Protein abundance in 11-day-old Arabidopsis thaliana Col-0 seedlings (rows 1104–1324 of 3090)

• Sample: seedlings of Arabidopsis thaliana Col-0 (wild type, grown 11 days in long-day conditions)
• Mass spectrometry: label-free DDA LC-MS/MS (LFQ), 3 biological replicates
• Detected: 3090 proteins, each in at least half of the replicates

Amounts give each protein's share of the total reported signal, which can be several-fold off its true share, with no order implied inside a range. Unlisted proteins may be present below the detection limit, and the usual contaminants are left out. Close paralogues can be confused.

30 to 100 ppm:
Long-chain-fatty-acid--[acyl-carrier-protein] ligase AEE15, chloroplastic (AAE15); Acetate/butyrate--CoA ligase AAE7, peroxisomal (AAE7); Protein ACTIVITY OF BC1 COMPLEX KINASE 1, chloroplastic (ABC1K1); Protein ACTIVITY OF BC1 COMPLEX KINASE 3, chloroplastic (ABC1K3); ABC transporter E family member 2 (ABCE2); ATP-citrate synthase beta chain protein 1 (ACLB-1); 1-aminocyclopropane-1-carboxylate oxidase 4 (ACO4); ATPase 11, plasma membrane-type (AHA11); Anaerobic nitrite reductase AHB2 (AHB2); AIG2-like protein B (AIG2LB); Actin-interacting protein 1-2 (AIP1-2); Bifunctional aspartokinase/homoserine dehydrogenase 1, chloroplastic (AKHSDH1); Bifunctional aspartokinase/homoserine dehydrogenase 2, chloroplastic (AKHSDH2); Aldehyde dehydrogenase family 3 member I1, chloroplastic (ALDH3I1); Annexin D2 (ANN2); Amidophosphoribosyltransferase 2, chloroplastic (ASE2); NAD(P)-binding Rossmann-fold superfamily protein (AT1G01800); transcription regulators (AT1G02080); Eukaryotic aspartyl protease family protein (AT1G03230.1); unknown protein (At1g21500); Coatomer subunit epsilon-1 (At1g30630); Co-chaperone GrpE family protein (AT1G36390.2); Thioredoxin Y2, chloroplastic (At1g43560); ATP synthase subunit epsilon, mitochondrial (At1g51650); Transducin/WD40 repeat-like superfamily protein (AT1G52730); Putative transferase At1g60990, chloroplastic (At1g60990); GMP synthase (glutamine-hydrolyzing), putative / glutamine amidotransferase, putative (AT1G63660); Protein of unknown function DUF2359, transmembrane (AT1G70770.2); Alba DNA/RNA-binding protein (At1g76010).
SKU5 similar 5 (At1g76160); lumazine-binding family protein (At2g20690); Translocon-associated protein subunit alpha (At2g21160); KH domain-containing protein (At2g25970); unknown protein (At2g30930); alpha/beta-Hydrolases superfamily protein (At2g32520); Apoptosis inhibitory protein 5 (API5) (AT2G34040); SecY protein transport family protein (AT2G34250); unknown protein (At2g36145); NAD(P)-binding Rossmann-fold superfamily protein (At2g39080); Calcium-binding EF-hand family protein (At2g44310); Histidine--tRNA ligase, cytoplasmic (At3g02760); plastid transcriptionally active 3 (AT3G04260.1); Tryptophan--tRNA ligase, cytoplasmic (At3g04600); 2Fe-2S ferredoxin-like superfamily protein (AT3G07480.1); eukaryotic translation initiation factor 3G1 (AT3G11400); TRAF-like family protein (At3g28220); Protein of unknown function (DUF1350) (AT3G43540); MD-2-related lipid recognition domain-containing protein (AT3G44100.1); Galactose mutarotase-like superfamily protein (AT3G47800.1); Pyruvate kinase family protein (AT3G52990); actin 3 (AT3G53750.1); Glucose-methanol-choline (GMC) oxidoreductase family protein (At3g56060); GroES-like zinc-binding alcohol dehydrogenase family protein (At3g56460); NADH dehydrogenase [ubiquinone] flavoprotein 2, mitochondrial (At4g02580); Methionine--tRNA ligase, cytoplasmic (At4g13780); AT4G17100.1; Acetylornithine deacetylase (At4g17830); oxidoreductase, zinc-binding dehydrogenase family protein (AT4G21580).
Thylakoid lumenal 17.9 kDa protein, chloroplastic (At4g24930); SPFH/Band 7/PHB domain-containing membrane-associated protein family (AT4G27585); Uncharacterized protein At4g28440 (At4g28440); NAD(P)-binding Rossmann-fold superfamily protein (AT4G31530); Serine carboxypeptidase S28 family protein (AT4G36190); Translation factor GUF1 homolog, chloroplastic (At5g08650); catalytics (At5g11560); Nascent polypeptide-associated complex subunit alpha-like protein 3 (At5g13850); Probable alpha-mannosidase At5g13980 (At5g13980); translocon-associated protein beta (TRAPB) family protein (AT5G14030.4); unknown protein (AT5G16660.2); Glycosyl hydrolase family protein (AT5G20950); Nucleic acid-binding, OB-fold-like protein (AT5G35680); unknown protein (AT5G37360.1); tryptophan synthase beta type 2 (AT5G38530.1); Aluminium induced protein with YGL and LRDR motifs (At5g43830); Probable bifunctional methylthioribulose-1-phosphate dehydratase/enolase-phosphatase E1 (At5g53850); unknown protein (AT5G59613.2); Chaperone protein dnaJ 3 (ATJ3); DExH-box ATP-dependent RNA helicase DExH12 (BRR2A); Protein BUNDLE SHEATH DEFECTIVE 2, chloroplastic (BSD2); Chromatin structure-remodeling complex protein BSH (BSH); Beta-D-xylosidase 4 (BXL4); Catalase-1 (CAT1); H/ACA ribonucleoprotein complex subunit 4 (CBF5); NADH-cytochrome b5 reductase-like protein (CBR2); Clathrin heavy chain 2 (CHC2); Chloroplastic lipocalin (CHL); Chlorophyll synthase, chloroplastic (CHLG).
Thioredoxin-like protein CITRX, chloroplastic (CITRX); ATP-dependent Clp protease proteolytic subunit 3, chloroplastic (CLPP3); Probable calcium-binding protein CML13 (CML13); Dehydrin COR47 (COR47); Cell division protein FtsY homolog, chloroplastic (CPFTSY); Cysteine-rich receptor-like protein kinase 10 (CRK10); Protein CURVATURE THYLAKOID 1C, chloroplastic (CURT1C); Probable carboxylesterase 12 (CXE12); Peptidyl-prolyl cis-trans isomerase CYP28, chloroplastic (CYP28); Protein LUTEIN DEFICIENT 5, chloroplastic (CYP97A3); Cytochrome P450 97B3, chloroplastic (CYP97B3); Mannose-1-phosphate guanylyltransferase 1 (CYT1); Cytochrome B5 isoform D (CYTB5-D); 4-hydroxy-tetrahydrodipicolinate synthase 2, chloroplastic (DHDPS2/DHDPS1); Protein DJ-1 homolog D (DJ1D); Very-long-chain enoyl-CoA reductase (ECR); Probable zinc metalloprotease EGY2, chloroplastic (EGY2); Eukaryotic initiation factor 4A-III homolog (EIF4A3); Early nodulin-like protein 14 (ENODL14); Early nodulin-like protein 15 (ENODL15); Dehydrin ERD10 (ERD10); Protein ESSENTIAL FOR POTEXVIRUS ACCUMULATION 1 (EXA1); Omega-6 fatty acid desaturase, chloroplastic (FAD6); Fumarylacetoacetase (FAH); Fatty-acid-binding protein 1 (FAP1); Ferritin-1, chloroplastic (FER1); Peptidyl-prolyl cis-trans isomerase FKBP19, chloroplastic (FKBP19); Fasciclin-like arabinogalactan protein 13 (FLA13); Clustered mitochondria protein (FMT).
Farnesyl pyrophosphate synthase 1, mitochondrial (FPS1); NAD(P)H dehydrogenase (quinone) FQR1 (FQR1); Probable transmembrane GTPase FZO-like, chloroplastic (FZL); Glucose-6-phosphate 1-dehydrogenase 1, chloroplastic (G6PD1); Glutamyl-tRNA(Gln) amidotransferase subunit A, chloroplastic/mitochondrial (GATA); Epimerase family protein SDR39U1 homolog, chloroplastic (GC1); Glycerophosphodiester phosphodiesterase GDPDL4 (GDPDL4); Heterodimeric geranylgeranyl pyrophosphate synthase large subunit 1, chloroplastic (GGPPS1); Glutamine synthetase cytosolic isozyme 1-2 (GLN1-2); 14-3-3-like protein G-BOX factor 14 kappa (GRF8); Monothiol glutaredoxin-S14, chloroplastic (GRXS14); Zinc finger BED domain-containing protein DAYSLEEPER (HAT); ATP phosphoribosyltransferase 2, chloroplastic (HISN1B); Histidinol dehydrogenase, chloroplastic (HISN8); Heme oxygenase 1, chloroplastic (HO1); Homoserine kinase (HSK); Heat shock 70 kDa protein 4 (HSP70-4); Hexokinase-1 (HXK1); Aspartate--tRNA ligase 2, cytoplasmic (IBI1); Isocitrate dehydrogenase [NAD] regulatory subunit 1, mitochondrial (IDH1); Protein ILITYHIA (ILA); Jacalin-related lectin 11 (JAL11); Diaminopimelate decarboxylase 2, chloroplastic (LYSA2); Methylthioalkylmalate synthase 1, chloroplastic (MAM1); 65-kDa microtubule-associated protein 1 (MAP65-1); Monodehydroascorbate reductase 4, peroxisomal (MDAR4); Methylesterase 2 (MES2); Peroxisomal fatty acid beta-oxidation multifunctional protein MFP2 (MFP2); Mitochondrial Rho GTPase 1 (MIRO1).
NAD(P)H-quinone oxidoreductase subunit K, chloroplastic (ndhK); NAD(P)H-quinone oxidoreductase subunit N, chloroplastic (ndhN); NAD(P)H-quinone oxidoreductase subunit S, chloroplastic (ndhS); Glycylpeptide N-tetradecanoyltransferase 1 (NMT1); Vesicle-fusing ATPase (NSF); Nudix hydrolase 3 (NUDT3); Outer envelope pore protein 37, chloroplastic (OEP37); 5-oxoprolinase 1 (OXP1); Probable plastid-lipid-associated protein 9, chloroplastic (PAP9); Patellin-3 (PATL3); Patellin-4 (PATL4); Proteasome subunit beta type-5-A (PBE1/PBE2); Peroxisomal membrane protein PEX14 (PEX14); Pyrophosphate--fructose 6-phosphate 1-phosphotransferase subunit beta 2 (PFP-BETA2); D-3-phosphoglycerate dehydrogenase 3, chloroplastic (PGDH3); 6-phosphogluconolactonase 3, chloroplastic (PGL3); Phototropin-1 (PHOT1); Proline iminopeptidase (PIP); Aquaporin PIP1-3 (PIP1-3); Probable aquaporin PIP1-4 (PIP1.4); Probable aquaporin PIP2-6 (PIP2-6); PLAT domain-containing protein 2 (PLAT2); Plastidal glycolate/glycerate translocator 1, chloroplastic (PLGG1); Photosynthetic NDH subunit of lumenal location 3, chloroplastic (PNSL3); Serine/threonine-protein phosphatase PP2A-4 catalytic subunit (PP2A4/PP2A3); Serine/threonine-protein phosphatase 2A 65 kDa regulatory subunit A alpha isoform (PP2AA1); Ribose-phosphate pyrophosphokinase 4 (PRS4); Phosphoserine aminotransferase 1, chloroplastic (PSAT1); Pentatricopeptide repeat-containing protein At1g74850, chloroplastic (PTAC2).
Protein disulfide isomerase pTAC5, chloroplastic (PTAC5); Pullulanase 1, chloroplastic (PU1); Mitochondrial uncoupling protein 1 (PUMP1); Phosphoribosylformylglycinamidine cyclo-ligase, chloroplastic (PUR5); Phosphoribosylaminoimidazole-succinocarboxamide synthase, chloroplastic (PUR7); Cytochrome b-c1 complex subunit 9, mitochondrial (QCR9); Ras-related protein RABC1 (RABC1); RAN GTPase-activating protein 1 (RANGAP1); Glycine-rich RNA-binding protein 2, mitochondrial (RBG2); Polyadenylate-binding protein RBP45B (RBP45B); Polyadenylate-binding protein RBP45C (RBP45C); RGG repeats nuclear RNA binding protein B (RGGB); DEAD-box ATP-dependent RNA helicase 38 (RH38); Protein ROOT HAIR DEFECTIVE 3 (RHD3); Large ribosomal subunit protein eL14z (RPL14A); Large ribosomal subunit protein uL22z (RPL17A); Large ribosomal subunit protein eL27y (RPL27B); Large ribosomal subunit protein eL32y (RPL32B); Large ribosomal subunit protein eL33z (RPL35AB/RPL35AD); Large ribosomal subunit protein eL36x (RPL36C); Large ribosomal subunit protein uL18y (RPL5B); Large ribosomal subunit protein uL2x (RPL8C); 26S proteasome non-ATPase regulatory subunit 1 homolog A (RPN2A); 26S proteasome non-ATPase regulatory subunit 3 homolog A (RPN3A); DNA-directed RNA polymerase subunit beta'' (rpoC2); Small ribosomal subunit protein eS25w (RPS25E/RPS25D/RPS25A); S-adenosylmethionine synthase 2 (SAM2); Galactolipid galactosyltransferase SFR2, chloroplastic (SFR2); Probable inactive shikimate kinase like 2, chloroplastic (SKL2).
Serine protease SPPA, chloroplastic (SPPA); Serine/threonine-protein kinase STN7, chloroplastic (STN7); SufE-like protein 1, chloroplastic/mitochondrial (SUFE1); Syntaxin-71 (SYP71); Protein TRIGALACTOSYLDIACYLGLYCEROL 3, chloroplastic (TGD3); Mitochondrial import receptor subunit TOM9-2 (TOM9-2); Two pore calcium channel protein 1 (TPC1); Ribonuclease TUDOR 2 (TSN2); Tubulin beta-7 chain (TUBB7); Tubulin beta-9 chain (TUBB9); U2 small nuclear ribonucleoprotein A' (U2A'); Bifunctional UDP-glucose 4-epimerase and UDP-xylose 4-epimerase 1 (UGE1); UDP-glycosyltransferase 74F2 (UGT74F2); UDP-glucuronic acid decarboxylase 3 (UXS3/UXS5/UXS6); 3-oxo-Delta(4,5)-steroid 5-beta-reductase (VEP1); V-type proton ATPase subunit F (VHA-F); Villin-2 (VLN2); Villin-3 (VLN3).